**Danio rerio ndufb11 (NADH dehydrogenase (ubiquinone) 1 beta subcomplex, 11) [Q1LYN0]**

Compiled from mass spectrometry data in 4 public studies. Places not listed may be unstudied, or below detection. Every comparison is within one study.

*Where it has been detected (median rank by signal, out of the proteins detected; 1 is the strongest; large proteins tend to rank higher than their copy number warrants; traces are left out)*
  ventricle [no. 1400 of 5000 (1 study)]
  endothelial cells [no. 1300 of 2000 (1 study)]
  atrium [no. 2200 of 5300 (1 study)]
  liver [no. 3400 of 5200 (1 study)]
  larval trunk [no. 3700 of 5700 (1 study)]